Title: Sugar phosphates in Mycobacterium tuberculosis-infected mouse bone marrow-derived macrophages

Bone marrow cells from female C57BL/6 mice were differentiated into macrophages with M-CSF, infected with Mycobacterium tuberculosis and kept for 24 hours with the DMSO vehicle alone. A targeted panel of sugar phosphates and related sugars, mostly glycolytic and pentose phosphate pathway intermediates, was measured in ethanol extracts of the infected cells.

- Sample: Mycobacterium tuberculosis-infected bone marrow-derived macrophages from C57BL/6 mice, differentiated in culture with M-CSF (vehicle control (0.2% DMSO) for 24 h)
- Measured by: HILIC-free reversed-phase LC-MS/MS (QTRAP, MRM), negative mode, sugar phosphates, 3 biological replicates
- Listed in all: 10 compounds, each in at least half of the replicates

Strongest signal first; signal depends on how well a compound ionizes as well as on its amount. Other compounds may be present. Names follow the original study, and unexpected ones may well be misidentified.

1. Glucose 6-phosphate
2. Glyceraldehyde 3-phosphate
3. 3-Phosphoglyceric acid
4. Fructose 1,6-bisphosphate
5. Sedoheptulose 7-phosphate
6. Phosphoenolpyruvic acid
7. Ribose 5-phosphate
8. UDP-Glucose
9. 6-Phosphogluconic acid
10. Trehalose

Peak areas from different MRM transitions depend on how well each compound ionizes, so the order is only a rough guide to relative amounts. The glyceraldehyde 3-phosphate signal may include its isomer dihydroxyacetone phosphate, which is hard to separate on reversed-phase columns. Mammalian cells do not make trehalose, so that signal most likely comes from the intracellular mycobacteria.